Anion exchange protein (SLC4A4), Macaca fascicularis

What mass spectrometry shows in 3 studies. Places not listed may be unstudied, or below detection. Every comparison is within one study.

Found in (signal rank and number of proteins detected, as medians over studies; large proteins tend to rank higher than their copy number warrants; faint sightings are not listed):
cerebral cortex — no. 540 of 5300 (1 study)
spinal cord — no. 610 of 5200 (1 study)
liver — no. 1300 of 4300 (1 study)

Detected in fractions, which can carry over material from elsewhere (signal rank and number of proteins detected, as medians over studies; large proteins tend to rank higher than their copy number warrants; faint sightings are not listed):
cerebral cortex, synaptosomes — no. 530 of 7900 (1 study)